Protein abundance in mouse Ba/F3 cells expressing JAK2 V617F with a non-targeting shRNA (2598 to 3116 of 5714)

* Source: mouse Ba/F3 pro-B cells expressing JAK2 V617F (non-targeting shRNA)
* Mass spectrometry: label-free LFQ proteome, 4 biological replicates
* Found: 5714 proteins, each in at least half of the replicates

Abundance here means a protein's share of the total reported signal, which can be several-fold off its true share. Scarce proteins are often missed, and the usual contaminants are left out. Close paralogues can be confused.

gene	accession	abundance (ppm)
Cwc27	Q3TKY6	41
Cdkn2aip	Q8BI72	41
Abitram	Q80ZQ9	41
Trim16	Q99PP9	41
Commd4	Q9CQ02	41
Pole	Q9WVF7	41
Ndufa12	Q7TMF3	41
Bst2	Q8R2Q8	41
Ehmt2	Q9Z148	41
Dpm1	O70152	41
Tmed5	Q9CXE7	41
Nup43	P59235	41
Cr1l	Q64735	41
Gadd45gip1	Q9CR59	41
Cryzl1	Q921W4	41
Sfswap	Q3USH5	41
Apip	Q9WVQ5	41
Mettl3	Q8C3P7	41
Cdc123	Q8CII2	41
Pfdn4	Q3UWL8	41
Trmt61a	Q80XC2	41
Eif4a2	P10630	41
Psmg4	P0C7N9	41
Naglu	O88325	41
Gipc1	Q9Z0G0	41
Ankrd10	Q99LW0	41
Cnot2	Q8C5L3	41
Polb	Q8K409	41
Ikbkb	O88351	41
Znf385a	Q8VD12	41
Stx12	Q9ER00	41
Gk	Q64516	41
Arl1	P61211	41
Psmg2	Q9EST4	41
Ddx51	Q6P9R1	41
Thyn1	Q91YJ3	41
Git2	Q9JLQ2	41
Tsg101	Q61187	41
Exosc8	Q9D753	41
Acot2/Acot1	Q9QYR9	40
Morc3	F7BJB9	40
Nudt3	Q9JI46	40
Ndufb9	Q9CQJ8	40
Nol10	Q5RJG1	40
Ist1	Q9CX00	40
Slain2	Q8CI08	40
Abi1	Q8CBW3	40
Ankrd52	Q8BTI7	40
Ubash3b	Q8BGG7	40
Mrpl44	Q9CY73	40
Rpf1	Q7TND5	40
Ndc80	Q9D0F1	40
Mrpl46	Q9EQI8	40
Zng1	Q8VEH6	40
Itsn2	Q9Z0R6	40
Hsbp1	Q9CQZ1	40
Rbm38/Rbm24	Q62176	40
Rprd2	Q6NXI6	40
Lsm7	Q9CQQ8	40
Pofut1	Q91ZW2	40
Cmc2	Q8K199	40
Nmt2	O70311	40
Tox4	Q8BU11	40
Zc3h4	Q6ZPZ3	40
Nudt9	Q8BVU5	40
Psmb5	O55234	40
Rnaseh2b	Q80ZV0	40
Exoc6	Q8R313	40
Emg1	O35130	40
Znf830	Q8R1N0	40
Shc1	P98083	40
Skic3	F8VPK0	40
Thoc6	Q5U4D9	40
Stx7	O70439	40
Ell	O08856	40
Mrpl19	Q9D338	39
Gtf3c1	Q8K284	39
Kdm3a	Q6PCM1	39
Gba1	P17439	39
Gtf3c5	Q8R2T8	39
Asf1a	Q9CQE6	39
Ccnb1	P24860	39
Rrp8	Q9DB85	39
Lrp12	Q8BUJ9	39
Wdr6	Q99ME2	39
Ncbp3	Q8BZR9	39
Srsf4	Q8VE97	39
Golga4	Q91VW5	39
Tex30	Q3TUU5	39
Pole3	Q9JKP7	39
Ufsp2	Q99K23	39
Smap	Q9R0P4	39
Pex14	Q9R0A0	39
Slc25a20	Q9Z2Z6	39
Aga	Q64191	39
Ubl5	Q9EPV8	39
Tra2a	Q6PFR5	39
Synrg	Q5SV85	39
Rad23a	P54726	39
Gata1	P17679	39
R3hdm1	E9Q9Q2	39
Dnajc5	P60904	39
Fnta	Q61239	39
Rab18	P35293	39
Tfip11	Q9ERA6	39
Pxn	Q8VI36	39
Anapc2	Q8BZQ7	39
Atg7	Q9D906	39
Mylk	Q6PDN3	39
Ndufb4	Q9CQC7	38
Ikbkg	O88522	38
Cpped1	Q8BFS6	38
Rabgap1	A2AWA9	38
Fto	Q8BGW1	38
Phf3	B2RQG2	38
Atp5mk	Q78IK2	38
Nudt16	Q6P3D0	38
Dis3l2	Q8CI75	38
Babam1	Q3UI43	38
Galnt1	O08912	38
Dcp1a	Q91YD3	38
Degs1	O09005	38
Hmg20a	Q9DC33	38
Usp8	Q80U87	38
Usp25	P57080	38
Krr1	Q8BGA5	38
Ppp1cb	P62141	38
Ubr1	O70481	38
Q3TQI7	Q3TQI7	38
Srbd1	Q497V5	38
Cd84	Q18PI6	38
Dph5	Q9CWQ0	38
Dcun1d1	Q9QZ73	38
Grk2	Q99MK8	38
Ldlr	P35951	38
Gna13	P27601	38
Creb1	Q01147	38
Xrcc6	P23475	38
Usp16	Q99LG0	38
Mrpl2	Q9D773	38
Bag1	Q60739	38
Msi2	Q920Q6	38
Ap5b1	Q3TAP4	38
Chd1	P40201	38
Nsrp1	Q5NCR9	37
Ubqln4	Q99NB8	37
Cul4a	Q3TCH7	37
Pnkp	Q9JLV6	37
Vamp3	P63024	37
Abcd3	P55096	37
Ppp4r1	Q8K2V1	37
Mtatp8	P03930	37
Lin7c	O88952	37
Ppp2ca	P63330	37
Exoc5	Q3TPX4	37
Kif20a	P97329	37
Cnot10	Q8BH15	37
Fbxo22	Q78JE5	37
Syf2	Q9D198	37
Snf8	Q9CZ28	37
Msmo1	Q9CRA4	37
Slx9	P58468	37
Coq9	Q8K1Z0	37
Mak16	Q8BGS0	37
Vamp7	P70280	37
Q8C5K5	Q8C5K5	37
Psme4	Q5SSW2	37
Ddhd2	Q80Y98	37
Virma	A2AIV2	37
Apaf1	O88879	37
Mvk	Q9R008	37
Pip4k2a	O70172	37
Pmvk	Q9D1G2	37
Dcun1d5	Q9CXV9	37
Zc3h14	Q8BJ05	37
Prc1	Q99K43	37
Gmip	Q6PGG2	37
Zcchc8	Q9CYA6	37
Ppil2	Q9D787	36
Spats2	Q8K1N4	36
Exoc2	Q9D4H1	36
Haus5	Q9D786	36
Nosip	Q9D6T0	36
Slc1a4	O35874	36
Pigt	Q8BXQ2	36
Necap2	Q9D1J1	36
Ngdn	Q9DB96	36
Tubgcp2	Q921G8	36
Srek1	Q8BZX4	36
Ube2s	Q921J4	36
Atad5	Q4QY64	36
Naa35	Q6PHQ8	36
Dcaf7	P61963	36
Gsk3a	Q2NL51	36
Sco2	Q8VCL2	36
Gripap1	Q8VD04	36
Dffa	O54786	36
Scaf8	Q6DID3	36
Mrps28	Q9CY16	36
Haus6	Q6NV99	36
Custos	Q3UY34	36
F2r	P30558	36
Asf1b	Q9DAP7	36
Ube2q1	Q7TSS2	36
Map1lc3b/Map1lc3a	Q9CQV6	36
Lamtor1	Q9CQ22	36
Ndufb7	Q9CR61	36
Lxn	P70202	36
Atp13a3	Q5XF89	36
Vezf1	Q5SXC4	36
Ckap2	Q3V1H1	35
Ltv1	Q6NSQ7	35
Carhsp1	Q9CR86	35
Ttc9c	Q810A3	35
Pgam5	Q8BX10	35
Exoc8	Q6PGF7	35
Tex2	Q6ZPJ0	35
Hagh	Q99KB8	35
Eml3	Q8VC03	35
Adissp	Q9D1K7	35
Klc4	Q9DBS5	35
Asap1	Q9QWY8	35
Spc25	Q3UA16	35
Phldb1	Q6PDH0	35
Smg1	Q8BKX6	35
Gsk3b	Q9WV60	35
Phf6	Q9D4J7	35
Impdh1	P50096	35
Ccdc43	Q9CR29	35
Mta1	Q8K4B0	35
Abt1	Q9QYL7	35
Lars2	Q8VDC0	35
Wasf2	Q8BH43	35
Ccdc6	D3YZP9	35
Commd8	Q9CZG3	35
Wdr48	Q8BH57	35
Tor1b	Q9ER41	35
Trmt1l	A2RSY6	35
Zc3hc1	Q80YV2	35
Rbm19	Q8R3C6	35
Ubxn4	Q8VCH8	34
S100a13	P97352	34
Utp11	Q9CZJ1	34
Mta3	Q924K8	34
Rwdd4	Q9CPR1	34
Esyt2	Q3TZZ7	34
Rbbp5	Q8BX09	34
Nek7	Q9ES74	34
Tomm20	Q9DCC8	34
Nop10	Q9CQS2	34
Nfx1	B1AY10	34
Eif4e2	Q8BMB3	34
Zwilch	Q8R060	34
Ppt1	O88531	34
Akt1	P31750	34
Bcl2l1	Q64373	34
Apoo	Q9DCZ4	34
Commd5	Q8R395	34
Sel1l	Q9Z2G6	34
Ppp2r5a	Q6PD03	34
Cracd	Q5PR69	34
Itgb6	Q9Z0T9	34
Pafah2	Q8VDG7	34
Preb	Q9WUQ2	34
Commd10	Q8JZY2	34
Mccc1	Q99MR8	34
Ints9	Q8K114	34
Scfd2	Q8BTY8	34
Trmt10c	Q3UFY8	34
Wdr11	Q8K1X1	34
Vti1b	O88384	34
Pclaf	Q9CQX4	34
Sla2	Q8R4L0	34
Nubp1	Q9R060	34
Ppp1r2	Q9DCL8	34
Sgo1	Q9CXH7	34
Ccnk	O88874	34
Pcbd2	Q9CZL5	34
Tal1	P22091	34
Ttn	A2ASS6	34
Pex11b	Q9Z210	34
Fryl	F8VQ05	34
Mycbp2	Q7TPH6	33
Reps1	O54916	33
Atpaf2	Q91YY4	33
Spn	P15702	33
Exosc9	Q9JHI7	33
Clybl	Q8R4N0	33
Srp19	Q9D7A6	33
Cks1b	P61025	33
Rbis	Q0VG62	33
Zmat2	Q9CPW7	33
Sap30bp	Q02614	33
Kat7	Q5SVQ0	33
Prpf38b	Q80SY5	33
Naa20	P61600	33
Sema4d	O09126	33
Smc5	Q8CG46	33
Ifi35	Q9D8C4	33
Ppp1r12a	Q9DBR7	33
Rock2	P70336	33
Rdh11	Q9QYF1	33
Pdp2	Q504M2	33
Hook1	Q8BIL5	33
Kyat3	Q71RI9	33
Kif22	Q3V300	33
Sdhc	Q9CZB0	33
Smap2	Q7TN29	33
Aldh16a1	Q571I9	33
Nek6	Q9ES70	33
Exosc2	Q8VBV3	33
Brd3	Q8K2F0	32
Mrpl50	Q8VDT9	32
Vps33a	Q9D2N9	32
Hsdl1	Q8BTX9	32
Oxa1l	Q8BGA9	32
Wtap	Q9ER69	32
Ccdc50	Q810U5	32
Pym1	Q8CHP5	32
Lsm14b	Q8CGC4	32
Mrps25	Q9D125	32
Ppp1cc	P63087	32
Acap2	Q6ZQK5	32
Npl	Q9DCJ9	32
Herc4	Q6PAV2	32
Slamf1	Q9QUM4	32
Dtd1	Q9DD18	32
Cog7	Q3UM29	32
Paox	Q8C0L6	32
Cda	P56389	32
Tmem176b	Q9R1Q6	32
Dctn6	Q9WUB4	32
Golph3	Q9CRA5	32
Dnajc10	Q9DC23	32
Ndufb11	O09111	32
Xrcc5	P27641	32
Zwint	Q9CQU5	32
Eef1akmt1	Q9CY45	32
Orc4	O88708	32
Wrnip1	Q91XU0	32
Clip1	Q922J3	32
Ggct	Q9D7X8	32
Tubb6	Q922F4	32
Ehmt1	Q5DW34	32
Unc119	Q9Z2R6	32
Mrpl16	Q99N93	32
Csnk1d/Csnk1e	Q9DC28	32
Dnajb6	O54946	32
Asah1	Q9WV54	32
Commd7	Q8BG94	32
Dsn1	Q9CYC5	32
Gga3	Q8BMI3	32
Acap1	Q8K2H4	32
Supt4h1a/Supt4h1b	P63271	32
Ptprj	Q64455	32
Scrn2	Q8VCA8	32
Srgap2	Q91Z67	32
Cggbp1	Q8BHG9	32
Med4	Q9CQA5	31
Fnbp4	Q6ZQ03	31
Acsf2	Q8VCW8	31
Champ1	Q8K327	31
Rasa1	E9PYG6	31
Nxn	P97346	31
Alg2	Q9DBE8	31
Wdr55	Q9CX97	31
Mrrf	Q9D6S7	31
Vps18	Q8R307	31
Tmem109	Q3UBX0	31
Kdm5c	P41230	31
Notch2	O35516	31
Atl2	Q6PA06	31
Aspscr1	Q8VBT9	31
Fpgs	P48760	31
Apobec3	Q99J72	31
Alkbh5	Q3TSG4	31
Sptlc1	O35704	31
Cdk12	Q14AX6	31
Mrpl4	Q9DCU6	31
Babam2	Q8K3W0	31
Dtx3l	Q3UIR3	31
Eipr1	Q8K0G5	31
Magt1	Q9CQY5	31
Irf3	P70671	31
Timm29	Q8BGX2	31
Cisd3	B1AR13	31
Slc44a2	Q8BY89	31
Rgs18	Q99PG4	31
Orc3	Q9JK30	31
Cenpe	Q6RT24	31
Exosc3	Q7TQK4	31
Clec16a	Q80U30	31
Mrps2	Q924T2	31
Mtnd4	P03911	31
Ftsj1	Q8CBC7	31
Tab1	Q8CF89	31
Gins4	Q99LZ3	31
Mrpl10	Q3TBW2	30
Tollip	Q9QZ06	30
Mrps10	Q80ZK0	30
Efr3a	Q8BG67	30
Ptgr1	Q91YR9	30
Naa40	Q8VE10	30
Sec11c	Q9D8V7	30
Ndufs8	Q8K3J1	30
Vma22	Q8VE99	30
Ndufb3	Q9CQZ6	30
Mnat1	P51949	30
Pum2	Q80U58	30
Dnajc21	E9Q8D0	30
Uba7	Q9DBK7	30
Ddx49	Q4FZF3	30
Clptm1	Q8VBZ3	30
Gmpr2	Q99L27	30
Eif4g3	Q80XI3	30
Zc3h13	E9Q784	30
Paip2b	Q91W45	30
Spcs1	Q9D958	30
Htt	P42859	30
Limd2	Q8BGB5	30
Gfm2	Q8R2Q4	30
Wdr33	Q8K4P0	30
Kgd4	Q9CQX8	30
Ttc4	Q8R3H9	30
Chmp1a	Q921W0	30
Sec24a	Q3U2P1	30
Itm2b	O89051	30
Sec23a	Q01405	30
Hax1	O35387	30
Nadk2	Q8C5H8	30
Etv6	P97360	30
Cxxc1	Q9CWW7	30
Itga5	P11688	30
Ndufaf2	Q59J78	30
Il16	O54824	30
Mrpl42	Q9CPV3	30
Ptp4a2/Ptp4a1	O70274	29
Smyd2	Q8R5A0	29
Lgals9	O08573	29
Pcnt	P48725	29
Dctpp1	Q9QY93	29
Mrpl47	Q8K2Y7	29
Napg	Q9CWZ7	29
Nfyc	P70353	29
Znf330	Q922H9	29
Akap9	Q70FJ1	29
Ddx50	Q99MJ9	29
Mrpl58	Q8R035	29
Mff	Q6PCP5	29
Ccnb2	P30276	29
Racgap1	Q9WVM1	29
Ythdc1	E9Q5K9	29
Ppcs	Q8VDG5	29
Abcc1	O35379	29
Polr2l	P62876	29
Dvl2	Q60838	29
Ate1	Q9Z2A5	29
Wdfy4	E9Q2M9	29
Arrb1	Q8BWG8	29
Tacc3	Q9JJ11	29
Jak1	P52332	29
Erc1	Q99MI1	29
Pdzd8	B9EJ80	29
Myd88	P22366	29
Clu	Q06890	29
Atg2b	Q80XK6	29
Kct2	Q8K201	29
Med17	Q8VCD5	29
Skic2	Q6NZR5	28
Suv39h1	O54864	28
Klhl22	Q99JN2	28
Gcc2	Q8CHG3	28
Mboat7	Q8CHK3	28
Lsm2	O35900	28
Dusp3	Q9D7X3	28
Cdc34	Q8CFI2	28
Bcl2l13	P59017	28
Abhd16a	Q9Z1Q2	28
Ggps1	Q9WTN0	28
Cpsf4	Q8BQZ5	28
Cks2	P56390	28
Cdk9	Q99J95	28
Mrpl9	Q99N94	28
Gstz1	Q9WVL0	28
Rbl1	Q64701	28
Tk1	P04184	28
Slc14a1	Q8VHL0	28
Urm1	Q9D2P4	28
Ankrd13a	Q80UP5	28
Atp2b1	G5E829	28
Steap3	Q8CI59	28
Chmp3	Q9CQ10	28
Spast	Q9QYY8	28
Casp6	O08738	28
Patl1	Q3TC46	28
Rbm42	Q91V81	28
Hexb	P20060	28
Bphl	Q8R164	28
Lzic	Q8K3C3	28
Rheb	Q921J2	28
Coa3	Q9D2R6	28
Eci2	Q9WUR2	28
Gins3	Q9CY94	28
Ptpmt1	Q66GT5	28
Hsd17b7	O88736	28
Mrpl55	Q9CZ83	28
Wdr37	Q8CBE3	28
Ndufa7	Q9Z1P6	28
Lamtor3	O88653	28
Slc7a1	Q09143	28
Stxbp1	O08599	28
Mtmr9	Q9Z2D0	28
Oas1a	P11928	28
Cmas	Q99KK2	28
Enoph1	Q8BGB7	28
Mrpl48	Q8JZS9	28
Rfk	Q8CFV9	28
Cdc40	Q9DC48	28
Prkar2a	P12367	28